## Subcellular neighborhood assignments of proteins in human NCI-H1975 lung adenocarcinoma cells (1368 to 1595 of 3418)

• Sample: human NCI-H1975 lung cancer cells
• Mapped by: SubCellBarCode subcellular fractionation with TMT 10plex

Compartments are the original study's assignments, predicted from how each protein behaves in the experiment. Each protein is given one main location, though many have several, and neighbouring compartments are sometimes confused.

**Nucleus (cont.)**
Symbol	Description	Note
CSTF3	Cleavage stimulation factor subunit 3	
CTBP1	C-terminal-binding protein 1	
CTBP2	C-terminal-binding protein 2	
CTC1	CST complex subunit CTC1	
CTCF	Transcriptional repressor CTCF	
CTDP1	RNA polymerase II subunit A C-terminal domain phosphatase	
CTDSPL2	CTD small phosphatase-like protein 2	
CTHRC1	Collagen triple helix repeat-containing protein 1	UniProt's location: secreted and extracellular space
CTNNBL1	Beta-catenin-like protein 1	
CTR9	RNA polymerase-associated protein CTR9 homolog	
CTSB	Cathepsin B	UniProt's location: lysosome and melanosome
CTSD	Cathepsin D	UniProt's location: lysosome and melanosome
CTSF	Cathepsin F	UniProt's location: lysosome
CTSL	Procathepsin L	
CTSO	Cathepsin O	UniProt's location: lysosome
CTSZ	Cathepsin Z	UniProt's location: lysosome
CUTC	Copper homeostasis protein cutC homolog	
CWC15	Spliceosome-associated protein CWC15 homolog	
CWC22	Pre-mRNA-splicing factor CWC22 homolog	
CWC25	Pre-mRNA-splicing factor CWC25 homolog	
CWC27	Spliceosome-associated protein CWC27 homolog	
CWF19L1	CWF19-like protein 1	
CWF19L2	CWF19-like protein 2	
CXXC1	CXXC-type zinc finger protein 1	
CYCS	Cytochrome c	UniProt's location: mitochondrion
DAPK3	Death-associated protein kinase 3	
DAXX	Death domain-associated protein 6	
DAZAP1	DAZ-associated protein 1	
DBF4	Protein DBF4 homolog A	
DBR1	Lariat debranching enzyme	
DCAF1	DDB1- and CUL4-associated factor 1	
DCAF13	DDB1- and CUL4-associated factor 13	
DCAF15	DDB1- and CUL4-associated factor 15	
DCAF17	DDB1- and CUL4-associated factor 17	
DCAF4	DDB1- and CUL4-associated factor 4	
DCAF5	DDB1- and CUL4-associated factor 5	
DCLK2	Serine/threonine-protein kinase DCLK2	UniProt's location: cytoplasm and cytoskeleton
DCLRE1A	DNA cross-link repair 1A protein	
DCLRE1C	Protein artemis	
DCP2	m7GpppN-mRNA hydrolase	
DCPS	m7GpppX diphosphatase	
DDA1	DET1- and DDB1-associated protein 1	
DDB2	DNA damage-binding protein 2	
DDX1	ATP-dependent RNA helicase DDX1	
DDX10	Probable ATP-dependent RNA helicase DDX10	
DDX17	Probable ATP-dependent RNA helicase DDX17	
DDX18	ATP-dependent RNA helicase DDX18	
DDX20	Probable ATP-dependent RNA helicase DDX20	
DDX21	Nucleolar RNA helicase 2	
DDX23	Probable ATP-dependent RNA helicase DDX23	
DDX27	Probable ATP-dependent RNA helicase DDX27	
DDX31	ATP-dependent DNA helicase DDX31	
DDX39A	ATP-dependent RNA helicase DDX39A	
DDX39B	Spliceosome RNA helicase DDX39B	
DDX42	ATP-dependent RNA helicase DDX42	
DDX46	Probable ATP-dependent RNA helicase DDX46	
DDX47	Probable ATP-dependent RNA helicase DDX47	
DDX49	Probable ATP-dependent RNA helicase DDX49	
DDX5	Probable ATP-dependent RNA helicase DDX5	
DDX50	ATP-dependent RNA helicase DDX50	
DDX51	ATP-dependent RNA helicase DDX51	
DDX52	Probable ATP-dependent RNA helicase DDX52	
DDX54	ATP-dependent RNA helicase DDX54	
DDX55	ATP-dependent RNA helicase DDX55	
DDX56	Probable ATP-dependent RNA helicase DDX56	
DDX59	Probable ATP-dependent RNA helicase DDX59	
DDX60	Probable ATP-dependent RNA helicase DDX60	UniProt's location: cytoplasm
DDX60L	Probable ATP-dependent RNA helicase DDX60-like	
DEDD	Death effector domain-containing protein	
DEK	Protein DEK	
DFFB	DNA fragmentation factor subunit beta	
DGCR8	Microprocessor complex subunit DGCR8	
DHTKD1	2-oxoadipate dehydrogenase complex component E1	UniProt's location: mitochondrion
DHX15	ATP-dependent RNA helicase DHX15	
DHX16	Pre-mRNA-splicing factor ATP-dependent RNA helicase DHX16	
DHX34	Probable ATP-dependent RNA helicase DHX34	
DHX36	ATP-dependent DNA/RNA helicase DHX36	
DHX37	Probable ATP-dependent RNA helicase DHX37	
DHX38	Pre-mRNA-splicing factor ATP-dependent RNA helicase PRP16	
DHX40	Probable ATP-dependent RNA helicase DHX40	
DHX57	Putative ATP-dependent RNA helicase DHX57	
DHX8	ATP-dependent RNA helicase DHX8	
DHX9	ATP-dependent RNA helicase A	
DIABLO	Diablo IAP-binding mitochondrial protein	UniProt's location: mitochondrion and cytoplasm
DICER1	Endoribonuclease Dicer	UniProt's location: cytoplasm and perinuclear region
DIDO1	Death-inducer obliterator 1	
DIMT1	Dimethyladenosine transferase	
DIS3	Exosome complex exonuclease RRP44	
DKC1	H/ACA ribonucleoprotein complex subunit DKC1	
DMAP1	DNA methyltransferase 1-associated protein 1	
DMTN	Dematin	UniProt's location: cytoplasm and cytosol
DNAH10	Dynein axonemal heavy chain 10	UniProt's location: cytoplasm and cytoskeleton
DNAJC17	DnaJ homolog subfamily C member 17	
DNAJC8	DnaJ homolog subfamily C member 8	
DNASE2	Deoxyribonuclease-2-alpha	UniProt's location: lysosome
DNMT1	DNA (cytosine-5)-methyltransferase 1	
DNMT3A	DNA (cytosine-5)-methyltransferase 3A	
DNTTIP1	Deoxynucleotidyltransferase terminal-interacting protein 1	
DNTTIP2	Deoxynucleotidyltransferase terminal-interacting protein 2	
DONSON	Protein downstream neighbor of Son	
DPF3	Zinc finger protein DPF3	
DPYSL5	Dihydropyrimidinase-related protein 5	UniProt's location: cytoplasm
DR1	Protein Dr1	
DRAP1	Dr1-associated corepressor	
DROSHA	Ribonuclease 3	
DSCC1	Sister chromatid cohesion protein DCC1	
DSN1	Kinetochore-associated protein DSN1 homolog	
DTL	Denticleless protein homolog	
DTX2	Probable E3 ubiquitin-protein ligase DTX2	
DUS3L	tRNA-dihydrouridine(47) synthase [NAD(P)(+)]-like	
DXO	Decapping and exoribonuclease protein	
DYRK2	Dual specificity tyrosine-phosphorylation-regulated kinase 2	
E2F1	Transcription factor E2F1	
E2F3	Transcription factor E2F3	
E2F7	Transcription factor E2F7	
E2F8	Transcription factor E2F8	
EAF1	ELL-associated factor 1	
EAPP	E2F-associated phosphoprotein	
EBNA1BP2	Probable rRNA-processing protein EBP2	
ECHS1	Enoyl-CoA hydratase, mitochondrial	UniProt's location: mitochondrion
ECM1	Extracellular matrix protein 1	UniProt's location: secreted and extracellular space
EEA1	Early endosome antigen 1	UniProt's location: cytoplasm and early endosome membrane
EED	Polycomb protein EED	
EFCAB7	EF-hand calcium-binding domain-containing protein 7	UniProt's location: cell projection and cilium membrane
EFEMP1	EGF-containing fibulin-like extracellular matrix protein 1	UniProt's location: secreted and extracellular space
EGR1	Early growth response protein 1	
EHF	ETS homologous factor	
EHMT1	Histone-lysine N-methyltransferase EHMT1	
EHMT2	Histone-lysine N-methyltransferase EHMT2	
EIF2AK2	Interferon-induced, double-stranded RNA-activated protein kinase	
EIF2B4	Translation initiation factor eIF2B subunit delta	UniProt's location: cytoplasm and cytosol
EIF2S3	Eukaryotic translation initiation factor 2 subunit 3	UniProt's location: cytoplasm and cytosol
EIF3A	Eukaryotic translation initiation factor 3 subunit A	UniProt's location: cytoplasm
EIF3D	Eukaryotic translation initiation factor 3 subunit D	UniProt's location: cytoplasm
EIF3E	Eukaryotic translation initiation factor 3 subunit E	
EIF3H	Eukaryotic translation initiation factor 3 subunit H	UniProt's location: cytoplasm
EIF3J	Eukaryotic translation initiation factor 3 subunit J	UniProt's location: cytoplasm
EIF3L	Eukaryotic translation initiation factor 3 subunit L	UniProt's location: cytoplasm
EIF4E2	Eukaryotic translation initiation factor 4E type 2	UniProt's location: cytoplasm and p-body
EIF4ENIF1	Eukaryotic translation initiation factor 4E transporter	
EIF4G2	Eukaryotic translation initiation factor 4 gamma 2	
EIF5B	Eukaryotic translation initiation factor 5B	UniProt's location: cytoplasm
ELAC2	Zinc phosphodiesterase ELAC protein 2	
ELAVL1	ELAV-like protein 1	
ELF1	ETS-related transcription factor Elf-1	
ELF2	ETS-related transcription factor Elf-2	
ELF3	ETS-related transcription factor Elf-3	
ELK1	ETS domain-containing protein Elk-1	
ELL	RNA polymerase II elongation factor ELL	
ELL2	RNA polymerase II elongation factor ELL2	
ELMO1	Engulfment and cell motility protein 1	UniProt's location: cytoplasm and cell membrane
ELOA	Elongin-A	
EME1	Structure-specific endonuclease subunit EME1	
EMG1	Ribosomal RNA small subunit methyltransferase NEP1	
EMSY	BRCA2-interacting transcriptional repressor EMSY	
ENDOG	Endonuclease G, mitochondrial	UniProt's location: mitochondrion
ENGASE	Cytosolic endo-beta-N-acetylglucosaminidase	UniProt's location: cytoplasm and cytosol
ENTPD1	Ectonucleoside triphosphate diphosphohydrolase 1	UniProt's location: membrane and caveola
ENTPD5	Nucleoside diphosphate phosphatase ENTPD5	UniProt's location: endoplasmic reticulum and secreted
EOGT	EGF domain-specific O-linked N-acetylglucosamine transferase	UniProt's location: endoplasmic reticulum
EP300	Histone acetyltransferase p300	
EP400	E1A-binding protein p400	
EPC2	Enhancer of polycomb homolog 2	
EPM2AIP1	EPM2A-interacting protein 1	UniProt's location: endoplasmic reticulum
EPS15	Epidermal growth factor receptor substrate 15	UniProt's location: cytoplasm and cell membrane
EPS15L1	Epidermal growth factor receptor substrate 15-like 1	
ERAP1	Endoplasmic reticulum aminopeptidase 1	UniProt's location: endoplasmic reticulum
ERAP2	Endoplasmic reticulum aminopeptidase 2	UniProt's location: endoplasmic reticulum
ERCC1	DNA excision repair protein ERCC-1	
ERCC2	General transcription and DNA repair factor IIH helicase subunit XPD	
ERCC3	General transcription and DNA repair factor IIH helicase/translocase subunit XPB	
ERCC4	DNA repair endonuclease XPF	
ERCC5	DNA excision repair protein ERCC-5	
ERCC6	Chimeric ERCC6-PGBD3 protein	
ERCC6L2	DNA excision repair protein ERCC-6-like 2	
ERCC8	DNA excision repair protein ERCC-8	
ERH	Enhancer of rudimentary homolog	
ERI1	3'-5' exoribonuclease 1	
ERICH1	Glutamate-rich protein 1	
ERO1A	ERO1-like protein alpha	UniProt's location: endoplasmic reticulum and Golgi
ERP29	Endoplasmic reticulum resident protein 29	UniProt's location: endoplasmic reticulum and melanosome
ESCO1	N-acetyltransferase ESCO1	
ESCO2	N-acetyltransferase ESCO2	
ESS2	Splicing factor ESS-2 homolog	
ETAA1	Ewing's tumor-associated antigen 1	
ETS1	Protein C-ets-1	
ETV3	ETS translocation variant 3	
ETV4	ETS translocation variant 4	
ETV6	Transcription factor ETV6	
EVPL	Envoplakin	UniProt's location: cell junction and desmosome
EXO1	Exonuclease 1	
EXOSC1	Exosome complex component CSL4	
EXOSC10	Exosome complex component 10	
EXOSC2	Exosome complex component RRP4	
EXOSC3	Exosome complex component RRP40	
EXOSC4	Exosome complex component RRP41	
EXOSC5	Exosome complex component RRP46	
EXOSC6	Exosome complex component MTR3	
EXOSC7	Exosome complex component RRP42	
EXOSC8	Exosome complex component RRP43	
EXOSC9	Exosome complex component RRP45	
EYA3	Protein phosphatase EYA3	
EZH2	Histone-lysine N-methyltransferase EZH2	
FAM111A	Serine protease FAM111A	
FAM111B	Serine protease FAM111B	
FAM118B	Protein FAM118B	
FAM120A	Constitutive coactivator of PPAR-gamma-like protein 1	UniProt's location: cytoplasm and cell membrane
FAM120C	Constitutive coactivator of PPAR-gamma-like protein 2	
FAM136A	Protein FAM136A	
FAM168A	Protein FAM168A	
FAM199X	Protein FAM199X	
FAM204A	Protein FAM204A	
FAM50A	Protein FAM50A	
FAM50B	Protein FAM50B	
FAM76A	Protein FAM76A	
FAM76B	Protein FAM76B	
FAM98A	Protein FAM98A	
FAM98B	Protein FAM98B	
FANCD2	Fanconi anemia group D2 protein	
FARSA	Phenylalanine--tRNA ligase alpha subunit	UniProt's location: cytoplasm
FARSB	Phenylalanine--tRNA ligase beta subunit	UniProt's location: cytoplasm
FAT3	Protocadherin Fat 3	UniProt's location: membrane
FBL	rRNA 2'-O-methyltransferase fibrillarin	
FBLL1	RNA 2'-O-methyltransferase FBLL1	
FBRS	Probable fibrosin-1	
FBRSL1	Fibrosin-1-like protein	
FBXL17	F-box/LRR-repeat protein 17	
FBXL19	F-box/LRR-repeat protein 19	